# Formiminoglutamic acid

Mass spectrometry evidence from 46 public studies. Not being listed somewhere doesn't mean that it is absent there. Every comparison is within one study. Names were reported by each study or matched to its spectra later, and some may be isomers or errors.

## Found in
  blood plasma (Homo sapiens)	10 studies
  blood serum (Mus musculus)	5 studies
  blood plasma (Mus musculus)	4 studies
  blood serum (Homo sapiens)	3 studies
  cecal contents (Mus musculus)	3 studies
  skeletal muscle (Bos taurus)	2 studies
  feces (Homo sapiens)	2 studies
  urine (Homo sapiens)	2 studies
  feces (Mus musculus)	2 studies
  colon contents (Mus musculus)	2 studies
  whole animal (Caenorhabditis elegans)	1 study
  L1 larva (Caenorhabditis elegans)	1 study
  MDCK cells (Canis lupus familiaris)	1 study
  blood serum (Homo sapiens with Plasmodium falciparum)	1 study
  liver (Homo sapiens)	1 study
  clear cell renal cell carcinoma (Homo sapiens)	1 study
  kidney (Homo sapiens)	1 study
  bone marrow (Mus musculus)	1 study
  cecal contents (Mus musculus with Clostridioides difficile)	1 study
  blood plasma (Mus musculus with Plasmodium chabaudi)	1 study
  cecum (Mus musculus with Escherichia coli)	1 study
  cecum (Mus musculus)	1 study
  embryonic liver (Mus musculus)	1 study
  embryonic cerebrospinal fluid (Mus musculus)	1 study
  colon mucosa (Mus musculus)	1 study
  stomach contents (Mus musculus)	1 study
  proximal small intestine contents (Mus musculus)	1 study
  mid small intestine contents (Mus musculus)	1 study
  distal small intestine contents (Mus musculus)	1 study
  Pfa1 cells (Mus musculus)	1 study
  small cell lung cancer cells (Mus musculus)	1 study
  CD8+ T cells (Mus musculus)	1 study
  rumen fluid (Ovis aries)	1 study
  cultured cells (Porphyromonas gingivalis)	1 study
  liver (Rattus norvegicus)	1 study
  hippocampus (Rattus norvegicus)	1 study
  blood plasma (Rattus norvegicus)	1 study
  feces (microbial community with Homo sapiens)	1 study

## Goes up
  db/db diabetic vs db/m control, both at night (ZT17) — EDTA blood plasma of 10-month-old male db/db mice vs EDTA blood plasma of 10-month-old male db/m mice — 5-fold (n=3)
  obesity without neuropathy vs lean controls — blood plasma of obese adults vs blood plasma of lean adults without neuropathy — 2.4-fold (n=43)
  obese with neuropathy vs lean controls — blood plasma of obese adults vs blood plasma of lean adults without neuropathy — 2.5-fold (n=43)
  low-dose glucagon infusion 4 h vs before infusion — blood plasma of healthy adults with overweight or obesity — 1.6-fold (n=11)
  high-dose glucagon infusion 4 h vs before infusion — blood plasma of healthy adults with overweight or obesity — 2-fold (n=10)
  septic shock vs ambulatory controls — plasma from adult humans — 3.8-fold (n=19)
  bacteremia without sepsis vs ambulatory controls — plasma from adult humans — 2.4-fold (n=18)
  cardiogenic shock vs ambulatory controls — plasma from adult humans — 2.8-fold (n=19)
  Plasmodium falciparum malaria vs before infection — serum of children — 4.5-fold (n=99)
  G6pd knockout vs G6pd control — activated splenic naive CD8+ T cells from male C57BL/6J mice, cultured with anti-CD3, anti-CD28 and IL-2 for 24 h — 3.1-fold (n=3)
  week 2 vs week 1 after diagnosis — stool of people with primary Clostridioides difficile infection — 2.1-fold (n=46)
  week 4 vs week 1 after diagnosis — stool of people with primary Clostridioides difficile infection — 1.9-fold (n=36)
  high-cellulose purified diet with 8% inulin vs low-fiber purified diet, both with anti-PD-1 — feces of female C57BL/6J mice bearing subcutaneous tumors — 2.5-fold (n=6)
  monocrotaline with vehicle vs control — right ventricular free wall of adult male rats — 3.5-fold (n=10)
  ASCL1-high neuroendocrine floaters vs ASCL1-low non-neuroendocrine stickers — small cell lung cancer cells derived from Rb1/Trp53 floxed (RP) mouse tumours — 4.5-fold (n=10)

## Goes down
  30 h after C. difficile challenge vs before challenge — cecal content of cefoperazone-treated adult C57BL/6 mice — 2.5-fold (n=7)
  grain-based chow vs low-fiber purified diet, both with anti-PD-1 — feces of female C57BL/6J mice bearing subcutaneous tumors — 2.7-fold (n=6)
  SC144 vs vehicle, both in monocrotaline rats — right ventricular free wall of adult male rats — 1.7-fold (n=10)
  pasture-finished vs grain-finished — cooked pectoralis profundus muscle of Black Angus cattle — 1.6-fold (n=18)
  fasting for 4 hours vs fed ad libitum — whole Caenorhabditis elegans worms — 2.2-fold (n=3)